**Escherichia coli dgcJ (Probable diguanylate cyclase DgcJ) [P76237]**

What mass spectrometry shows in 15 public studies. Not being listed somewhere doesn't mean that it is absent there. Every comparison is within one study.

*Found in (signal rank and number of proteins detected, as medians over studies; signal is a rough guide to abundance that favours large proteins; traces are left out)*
- cultured cells (Escherichia coli with Escherichia virus T7)	no. 1600 of 2700 (1 study)
- biofilm	no. 1600 of 2400 (1 study)
- cultured cells	no. 1700 of 2500 (7 studies, 1400 to 2000)

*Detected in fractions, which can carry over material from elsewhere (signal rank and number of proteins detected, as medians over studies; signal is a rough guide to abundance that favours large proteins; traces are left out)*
- cultured cells, membrane vesicles, gradient fraction 4	no. 350 of 2000 (1 study)
- cultured cells, membrane vesicles, gradient fraction 3	no. 340 of 1600 (1 study)
- cultured cells, membrane vesicles, gradient fraction 5	no. 380 of 2000 (1 study)
- cultured cells, membrane vesicles, gradient fraction 6	no. 410 of 2000 (1 study)
- cultured cells, membranes	no. 400 of 1600 (2 studies, 310 to 490)
- cultured cells, membrane vesicles, gradient fraction 7	no. 510 of 2000 (1 study)
- cultured cells, membrane vesicles, gradient fraction 11	no. 550 of 1900 (1 study)
- cultured cells, membrane vesicles, gradient fraction 8	no. 590 of 2000 (1 study)

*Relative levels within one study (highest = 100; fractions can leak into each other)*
- fractions of cultured cells: membrane vesicles, gradient fraction 4 100, membrane vesicles, gradient fraction 3 89, membrane vesicles, gradient fraction 5 84, membrane vesicles, gradient fraction 6 70, down to membrane vesicles 41

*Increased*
- Escherichia coli K-12 cells; editing-deficient IleRS vs wild-type IleRS, both with clpB deletion and valine added: 1.5-fold (n=4)
- Escherichia coli K-12 cells; editing-deficient IleRS vs wild-type IleRS, both with clpB deletion and norvaline added: 1.7-fold (n=4)
- Escherichia coli K-12 cells; valine added vs no addition, editing-deficient IleRS with clpB deletion: 1.9-fold (n=4)
- Escherichia coli K-12 cells; norvaline added vs no addition, editing-deficient IleRS with clpB deletion: 2.2-fold (n=4); this study has 2 more such comparisons
- Escherichia coli ATCC 25922 grown to early stationary phase in Mueller-Hinton broth; nitroxoline-resistant mutant M1 vs wild type: 2.5-fold (n=4)
- Escherichia coli ATCC 25922 grown to early stationary phase in Mueller-Hinton broth; nitroxoline-resistant mutant M10 vs wild type: 2.7-fold (n=4)
- Escherichia coli K-12 MG1655 cultures; lon E240K suppressor vs rnpA49 parent, both at 30 C: 1.4-fold (n=2)
- Escherichia coli K-12 MG1655 cultures; lon E240K suppressor vs rnpA49 parent, both at 40 C: 1.5-fold (n=2)
- Escherichia coli K-12 MG1655 cultures; 5x rnpA49 amplification vs rnpA49 parent, both at 40 C: 1.6-fold (n=2)
- Escherichia coli BW25113 cells grown anaerobically in LB with nitrate; tusA deletion vs wild type: quantified only in ΔtusA (n=3)

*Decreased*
- Escherichia coli K-12 MG1655 cells grown in Gutnick minimal medium and nitrogen-starved for 24 h; hfq deletion vs wild type: 3-fold (n=3)